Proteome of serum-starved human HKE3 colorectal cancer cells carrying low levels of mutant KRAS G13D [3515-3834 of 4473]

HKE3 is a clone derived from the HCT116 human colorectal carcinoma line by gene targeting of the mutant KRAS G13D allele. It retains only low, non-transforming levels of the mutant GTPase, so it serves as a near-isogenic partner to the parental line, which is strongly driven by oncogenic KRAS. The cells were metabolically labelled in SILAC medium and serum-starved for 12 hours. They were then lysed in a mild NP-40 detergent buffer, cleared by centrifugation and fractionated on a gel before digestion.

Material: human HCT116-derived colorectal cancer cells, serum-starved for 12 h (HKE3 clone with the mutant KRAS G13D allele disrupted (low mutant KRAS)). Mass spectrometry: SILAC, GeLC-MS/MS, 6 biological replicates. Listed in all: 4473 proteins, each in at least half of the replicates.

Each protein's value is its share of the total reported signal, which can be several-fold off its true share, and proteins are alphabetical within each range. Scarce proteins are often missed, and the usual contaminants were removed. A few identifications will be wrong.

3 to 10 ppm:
- ACTR8 – Actin-related protein 8
- ADAM9 – Disintegrin and metalloproteinase domain-containing protein 9
- AIDA – Axin interactor, dorsalization-associated protein
- ALG2 – Alpha-1,3/1,6-mannosyltransferase ALG2
- ALKBH4 – Alpha-ketoglutarate-dependent dioxygenase alkB homolog 4
- AMPD2 – AMP deaminase 2
- ANKRD20A8P – Ankyrin repeat domain-containing protein 20B
- AP1S2 – AP-1 complex subunit sigma-2
- ARL5A – ADP-ribosylation factor-like protein 5A
- ATG16L1 – Autophagy-related protein 16-1
- AUH – Methylglutaconyl-CoA hydratase, mitochondrial
- BCKDHA – 2-oxoisovalerate dehydrogenase subunit alpha, mitochondrial
- BCL2L13 – Bcl-2-like protein 13
- C17orf75 – Protein Njmu-R1
- CCDC9 – Coiled-coil domain-containing protein 9
- CD59 – CD59 glycoprotein
- CDC123 – Translation initiation factor eIF2 assembly protein
- CDC34 – Ubiquitin-conjugating enzyme E2 R1
- CEFIP – Cardiac-enriched FHL2-interacting protein
- CLCC1 – Chloride channel CLIC-like protein 1
- CLYBL – Citramalyl-CoA lyase, mitochondrial
- CMC1 – COX assembly mitochondrial protein homolog
- CNOT10 – CCR4-NOT transcription complex subunit 10
- CNOT2 – CCR4-NOT transcription complex subunit 2
- COA6 – Cytochrome c oxidase assembly factor 6 homolog
- COG6 – Conserved oligomeric Golgi complex subunit 6
- CPLANE1 – Ciliogenesis and planar polarity effector 1
- CPSF2 – Cleavage and polyadenylation specificity factor subunit 2
- CRYBG1 – Beta/gamma crystallin domain-containing protein 1
- CTNNBIP1 – Beta-catenin-interacting protein 1
- CTPS2 – CTP synthase 2
- CWC15 – Spliceosome-associated protein CWC15 homolog
- CYSTM1 – Cysteine-rich and transmembrane domain-containing protein 1
- DCP1A – mRNA-decapping enzyme 1A
- DCTN6 – Dynactin subunit 6
- DERPC – Decreased expression in renal and prostate cancer protein
- DNTTIP2 – Deoxynucleotidyltransferase terminal-interacting protein 2
- DOP1B – Protein DOP1B
- DVL2 – Segment polarity protein dishevelled homolog DVL-2
- DYNLT3 – Dynein light chain Tctex-type 3
- EI24 – Etoposide-induced protein 2.4 homolog
- ELOVL1 – Very long chain fatty acid elongase 1
- EMC3 – ER membrane protein complex subunit 3
- EPN1 – Epsin-1
- ERAL1 – GTPase Era, mitochondrial
- ERI1 – 3'-5' exoribonuclease 1
- ERRFI1 – ERBB receptor feedback inhibitor 1
- FAM91A1 – Protein FAM91A1
- FBXL18 – F-box/LRR-repeat protein 18
- FERMT1 – Fermitin family homolog 1
- FHOD1 – FH1/FH2 domain-containing protein 1
- FLOT2 – Flotillin-2
- FUT8 – Alpha-(1,6)-fucosyltransferase
- GABPA – GA-binding protein alpha chain
- GABPB1 – GA-binding protein subunit beta-1
- GCDH – Glutaryl-CoA dehydrogenase, mitochondrial
- GDAP1 – Ganglioside-induced differentiation-associated protein 1
- GFM2 – Ribosome-releasing factor 2, mitochondrial
- GGPS1 – Geranylgeranyl pyrophosphate synthase
- GHITM – Growth hormone-inducible transmembrane protein
- GLMN – Glomulin
- GLTP – Glycolipid transfer protein
- GMPR – GMP reductase 1
- GPAA1 – GPI-anchor transamidase component GPAA1
- HEATR5A – HEAT repeat-containing protein 5A
- HINT3 – Adenosine 5'-monophosphoramidase HINT3
- HIRIP3 – HIRA-interacting protein 3
- HLA-C – HLA class I histocompatibility antigen, C alpha chain
- HSD17B7 – 3-keto-steroid reductase/17-beta-hydroxysteroid dehydrogenase 7
- HSPA12A – Heat shock 70 kDa protein 12A
- IMP3 – U3 small nucleolar ribonucleoprotein protein IMP3
- INTS7 – Integrator complex subunit 7
- KIF1C – Kinesin-like protein KIF1C
- LAGE3 – EKC/KEOPS complex subunit LAGE3
- LAMA5 – Laminin subunit alpha-5
- LAMC2 – Laminin subunit gamma-2
- LEMD2 – LEM domain-containing protein 2
- LMAN2L – VIP36-like protein
- LPCAT3 – Lysophospholipid acyltransferase 5
- LRATD2 – Protein LRATD2
- LRRC1 – Leucine-rich repeat-containing protein 1
- LRWD1 – Leucine-rich repeat and WD repeat-containing protein 1
- LTV1 – Protein LTV1 homolog
- LYRM2 – LYR motif-containing protein 2
- MDP1 – Magnesium-dependent phosphatase 1
- MFN2 – Mitofusin-2
- MFSD10 – Major facilitator superfamily domain-containing protein 10
- MLST8 – Target of rapamycin complex subunit LST8
- MORC2 – ATPase MORC2
- MRPL22 – Large ribosomal subunit protein uL22m
- MRPL24 – Large ribosomal subunit protein uL24m
- MRPL28 – Large ribosomal subunit protein bL28m
- MRPL4 – Large ribosomal subunit protein uL4m
- MRPS14 – Small ribosomal subunit protein uS14m
- MRPS31 – Small ribosomal subunit protein mS31
- MRPS33 – Small ribosomal subunit protein mS33
- MRPS34 – Small ribosomal subunit protein mS34
- MRPS5 – Small ribosomal subunit protein uS5m
- MRPS6 – Small ribosomal subunit protein bS6m
- NAA35 – N-alpha-acetyltransferase 35, NatC auxiliary subunit
- NARS2 – Asparaginyl-tRNA synthetase
- NCAPH – Condensin complex subunit 2
- NDUFS5 – NADH dehydrogenase [ubiquinone] iron-sulfur protein 5
- NECAP2 – Adaptin ear-binding coat-associated protein 2
- NES – Nestin
- NHSL3 – NHS-like protein 3
- NIPSNAP3A – Protein NipSnap homolog 3A
- NUP214 – Nuclear pore complex protein Nup214
- ORC2 – Origin recognition complex subunit 2
- OXLD1 – Oxidoreductase-like domain-containing protein 1
- OXSM – 3-oxoacyl-[acyl-carrier-protein] synthase, mitochondrial
- PANK3 – Pantothenate kinase 3
- PAWR – PRKC apoptosis WT1 regulator protein
- PCF11 – Pre-mRNA cleavage complex 2 protein Pcf11
- PDPR – Pyruvate dehydrogenase phosphatase regulatory subunit, mitochondrial
- PIH1D1 – PIH1 domain-containing protein 1
- PLCB1 – 1-phosphatidylinositol 4,5-bisphosphate phosphodiesterase beta-1
- PLCG1 – 1-phosphatidylinositol 4,5-bisphosphate phosphodiesterase gamma-1
- POGZ – Pogo transposable element with ZNF domain
- POLD2 – DNA polymerase delta subunit 2
- PPIL2 – RING-type E3 ubiquitin-protein ligase PPIL2
- PRKAB1 – 5'-AMP-activated protein kinase subunit beta-1
- PSMB9 – Proteasome subunit beta type-9
- PTPN12 – Tyrosine-protein phosphatase non-receptor type 12
- PTPN2 – Tyrosine-protein phosphatase non-receptor type 2
- PTPN6 – Tyrosine-protein phosphatase non-receptor type 6
- PUDP – Pseudouridine-5'-phosphatase
- PUM2 – Pumilio homolog 2
- PUM3 – Pumilio homolog 3
- RAB12 – Ras-related protein Rab-12
- RAB2B – Ras-related protein Rab-2B
- RALGAPA1 – Ral GTPase-activating protein subunit alpha-1
- RBBP9 – Serine hydrolase RBBP9
- RBM7 – RNA-binding protein 7
- RHOT1 – Mitochondrial Rho GTPase 1
- RIGI – Antiviral innate immune response receptor RIG-I
- RIOK1 – Serine/threonine-protein kinase RIO1
- RIPK1 – Receptor-interacting serine/threonine-protein kinase 1
- RNASEH2B – Ribonuclease H2 subunit B
- RNF181 – E3 ubiquitin-protein ligase RNF181
- RNF31 – E3 ubiquitin-protein ligase RNF31
- RSRC2 – Arginine/serine-rich coiled-coil protein 2
- SCLY – Selenocysteine lyase
- SCRIB – Protein scribble homolog
- SDAD1 – Protein SDA1 homolog
- SDC4 – Syndecan-4
- SHROOM3 – Protein Shroom3
- SLC35B2 – Adenosine 3'-phospho 5'-phosphosulfate transporter 1
- SMAD3 – Mothers against decapentaplegic homolog 3
- SNRNP27 – U4/U6.U5 small nuclear ribonucleoprotein 27 kDa protein
- SNX17 – Sorting nexin-17
- SNX8 – Sorting nexin-8
- SOAT1 – Sterol O-acyltransferase 1
- SPATS2 – Spermatogenesis-associated serine-rich protein 2
- SPECC1L – Cytospin-A
- SPTLC2 – Serine palmitoyltransferase 2
- SQLE – Squalene monooxygenase
- SRSF10 – Serine/arginine-rich splicing factor 10
- SRSF5 – Serine/arginine-rich splicing factor 5
- STAM2 – Signal transducing adapter molecule 2
- STING1 – Stimulator of interferon genes protein
- STRC/STRCP1 – Stereocilin
- STXBP3 – Syntaxin-binding protein 3
- TAF10 – Transcription initiation factor TFIID subunit 10
- TAF4 – Transcription initiation factor TFIID subunit 4
- TBC1D8B – TBC1 domain family member 8B
- TEX264 – Testis-expressed protein 264
- TIMM10 – Mitochondrial import inner membrane translocase subunit Tim10
- TIMMDC1 – Complex I assembly factor TIMMDC1, mitochondrial
- TMED1 – Transmembrane emp24 domain-containing protein 1
- TMF1 – TATA element modulatory factor
- TRAM1 – Translocating chain-associated membrane protein 1
- TRIM16 – Tripartite motif-containing protein 16
- TTC27 – Tetratricopeptide repeat protein 27
- UBR7 – Putative E3 ubiquitin-protein ligase UBR7
- UQCC1 – Ubiquinol-cytochrome c reductase complex assembly factor 1
- UQCC6 – Ubiquinol-cytochrome c reductase complex assembly factor 6
- VHL – von Hippel-Lindau disease tumor suppressor
- VPS13D – Intermembrane lipid transfer protein VPS13D
- VPS50 – Syndetin
- VTI1B – Vesicle transport through interaction with t-SNAREs homolog 1B
- WDFY3 – WD repeat and FYVE domain-containing protein 3
- WDR4 – tRNA (guanine-N(7)-)-methyltransferase non-catalytic subunit WDR4
- WDR89 – WD repeat-containing protein 89
- XPO6 – Exportin-6
- XRCC3 – DNA repair protein XRCC3
- YME1L1 – ATP-dependent zinc metalloprotease YME1L1
- ZC3H13 – Zinc finger CCCH domain-containing protein 13
- ZNF146 – Zinc finger protein OZF
- ZNF185 – Zinc finger protein 185
- ZNF830 – Zinc finger protein 830
- ZPLD1 – Zona pellucida-like domain-containing protein 1

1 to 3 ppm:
- ACBD5 – Acyl-CoA-binding domain-containing protein 5
- AIF1L – Allograft inflammatory factor 1-like
- ALG1 – Chitobiosyldiphosphodolichol beta-mannosyltransferase
- ARHGAP35 – Rho GTPase-activating protein 35
- ATRX – Transcriptional regulator ATRX
- B3GAT3 – Galactosylgalactosylxylosylprotein 3-beta-glucuronosyltransferase 3
- BOLA1 – BolA-like protein 1
- BUD23 – 18S rRNA (guanine-N(7))-methyltransferase
- C18orf32 – UPF0729 protein C18orf32
- C1D – Nuclear nucleic acid-binding protein C1D
- CAMSAP3 – Calmodulin-regulated spectrin-associated protein 3
- CASKIN2 – Caskin-2
- CCDC186 – Coiled-coil domain-containing protein 186
- CD81 – CD81 antigen
- CDC27 – Cell division cycle protein 27 homolog
- CMC4 – Cx9C motif-containing protein 4
- COMMD6 – COMM domain-containing protein 6
- CTC1 – CST complex subunit CTC1
- DCAF11 – DDB1- and CUL4-associated factor 11
- DHRS7B – Dehydrogenase/reductase SDR family member 7B
- DHX40 – Probable ATP-dependent RNA helicase DHX40
- DLG3 – Disks large homolog 3
- DNAJB2 – DnaJ homolog subfamily B member 2
- DNAJC1 – DnaJ homolog subfamily C member 1
- DPH1 – 2-(3-amino-3-carboxypropyl)histidine synthase subunit 1
- DUS2 – tRNA-dihydrouridine(20) synthase [NAD(P)+]-like
- DYNC2H1 – Cytoplasmic dynein 2 heavy chain 1
- EGLN1 – Egl nine homolog 1
- EIF4E2 – Eukaryotic translation initiation factor 4E type 2
- ERGIC3 – Endoplasmic reticulum-Golgi intermediate compartment protein 3
- FAH – Fumarylacetoacetase
- FHIP2A – FHF complex subunit HOOK interacting protein 2A
- GFER – FAD-linked sulfhydryl oxidase ALR
- GGACT – Gamma-glutamylaminecyclotransferase
- GINS1 – DNA replication complex GINS protein PSF1
- GNE – Bifunctional UDP-N-acetylglucosamine 2-epimerase/N-acetylmannosamine kinase
- GPAT3 – Glycerol-3-phosphate acyltransferase 3
- HIKESHI – Protein Hikeshi
- IFIT5 – Interferon-induced protein with tetratricopeptide repeats 5
- INTS14 – Integrator complex subunit 14
- INTS6 – Integrator complex subunit 6
- KCNB1/KCNB2 – Potassium voltage-gated channel subfamily B member 1
- KIF11 – Kinesin-like protein KIF11
- LPCAT2 – Lysophosphatidylcholine acyltransferase 2
- LRRC40 – Leucine-rich repeat-containing protein 40
- LRRC42 – Leucine-rich repeat-containing protein 42
- MAGED2 – Melanoma-associated antigen D2
- MANBAL – Protein MANBAL
- MAP7 – Ensconsin
- MARK2 – Serine/threonine-protein kinase MARK2
- MCAT – Malonyl-CoA-acyl carrier protein transacylase, mitochondrial
- MED18 – Mediator of RNA polymerase II transcription subunit 18
- MED6 – Mediator of RNA polymerase II transcription subunit 6
- MED8 – Mediator of RNA polymerase II transcription subunit 8
- METTL14 – N(6)-adenosine-methyltransferase non-catalytic subunit METTL14
- MLF2 – Myeloid leukemia factor 2
- MRPL21 – Large ribosomal subunit protein bL21m
- MRPL50 – Large ribosomal subunit protein mL50
- MRTFB – Myocardin-related transcription factor B
- MYADM – Myeloid-associated differentiation marker
- MYO1G – Unconventional myosin-Ig
- NACC1 – Nucleus accumbens-associated protein 1
- NCBP3 – Nuclear cap-binding protein subunit 3
- NCK1 – SH2/SH3 adapter protein NCK1
- NCKIPSD – NCK-interacting protein with SH3 domain
- NEDD4L – E3 ubiquitin-protein ligase NEDD4-like
- NFYC – Nuclear transcription factor Y subunit gamma
- NOP9 – Nucleolar protein 9
- NUDT16L1 – Tudor-interacting repair regulator protein
- ORC4 – Origin recognition complex subunit 4
- OSBPL10 – Oxysterol-binding protein-related protein 10
- OXA1L – Mitochondrial inner membrane protein OXA1L
- P4HA2 – Prolyl 4-hydroxylase subunit alpha-2
- PALM2AKAP2 – PALM2-AKAP2 fusion protein
- PANK2 – Pantothenate kinase 2, mitochondrial
- PCCB – Propionyl-CoA carboxylase beta chain, mitochondrial
- PHF6 – PHD finger protein 6
- PIGT – GPI-anchor transamidase component PIGT
- PISD – Phosphatidylserine decarboxylase proenzyme, mitochondrial
- PLD3 – 5'-3' exonuclease PLD3
- PLEK2 – Pleckstrin-2
- PLRG1 – Pleiotropic regulator 1
- POLB – DNA polymerase beta
- POLR2I – DNA-directed RNA polymerase II subunit RPB9
- POP1 – Ribonucleases P/MRP protein subunit POP1
- PPP2R1B – Serine/threonine-protein phosphatase 2A 65 kDa regulatory subunit A beta isoform
- PPP2R5A – Serine/threonine-protein phosphatase 2A 56 kDa regulatory subunit alpha isoform
- PRKD2 – Serine/threonine-protein kinase D2
- RAB29 – Ras-related protein Rab-7L1
- RAB31 – Ras-related protein Rab-31
- RALY – RNA-binding protein Raly
- RIF1 – Telomere-associated protein RIF1
- RNASEH2C – Ribonuclease H2 subunit C
- RNGTT – mRNA-capping enzyme
- ROMO1 – Reactive oxygen species modulator 1
- RTKN – Rhotekin
- RWDD1 – RWD domain-containing protein 1
- SDC1 – Syndecan-1
- SELENOH – Selenoprotein H
- SERPINE2 – Glia-derived nexin
- SFXN4 – Sideroflexin-4
- SHC1 – SHC-transforming protein 1
- SIAE – Sialate O-acetylesterase
- SIRT2 – NAD-dependent protein deacetylase sirtuin-2
- SLC44A1 – Choline transporter-like protein 1
- SLFN11 – Schlafen family member 11
- SMYD3 – Histone-lysine N-methyltransferase SMYD3
- SNTB2 – Beta-2-syntrophin
- STARD7 – StAR-related lipid transfer protein 7, mitochondrial
- SYK – Tyrosine-protein kinase SYK
- TCEAL4 – Transcription elongation factor A protein-like 4
- TMEM106B – Transmembrane protein 106B
- TMEM230 – Transmembrane protein 230
- TMEM41A – Transmembrane protein 41A
- TOM1L1 – TOM1-like protein 1
- TOX4 – TOX high mobility group box family member 4
- TP53I11 – Tumor protein p53-inducible protein 11
- TRADD – Tumor necrosis factor receptor type 1-associated DEATH domain protein
- TRIP6 – Thyroid receptor-interacting protein 6
- TUBGCP3 – Gamma-tubulin complex component 3
- UBE2J1 – Ubiquitin-conjugating enzyme E2 J1
- UBE2Q1 – Ubiquitin-conjugating enzyme E2 Q1
- UBXN6 – UBX domain-containing protein 6
- WIZ – Protein Wiz
- YBEY – Endoribonuclease YbeY
- ZFP91 – E3 ubiquitin-protein ligase ZFP91
- ZNF354A – Zinc finger protein 354A
- ZNF706 – Zinc finger protein 706